# Vwa5b2 von Willebrand factor A domain-containing protein 5B2, Mus musculus [Q3UR50]

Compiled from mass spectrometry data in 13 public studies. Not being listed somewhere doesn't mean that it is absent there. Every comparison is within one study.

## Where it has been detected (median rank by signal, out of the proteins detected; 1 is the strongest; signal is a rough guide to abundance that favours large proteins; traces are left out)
  pancreatic islets [no. 1200 of 5900 (5 studies, 780 to 1600)]
  MIN6 cells [no. 1800 of 5600 (2 studies, 1700 to 1900)]
  bone marrow [no. 3800 of 6200 (1 study)]
  primary neurons [no. 5900 of 9200 (1 study)]
  brain [no. 6100 of 9400 (3 studies, 3400 to 6800)]

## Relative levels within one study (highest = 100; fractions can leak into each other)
  brain 100, bone marrow 49, spleen 44

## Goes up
  cold (5 °C) vs thermoneutral (30 °C), 3 weeks — subcutaneous white adipose tissue of male C57BL/6J mice — 1.7-fold (n=5)

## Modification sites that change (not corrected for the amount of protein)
  S732 phosphorylation (Q3UR50): norepinephrine (30 min) vs untreated — isolated pancreatic islets of mice — 1.4-fold lower (n=3)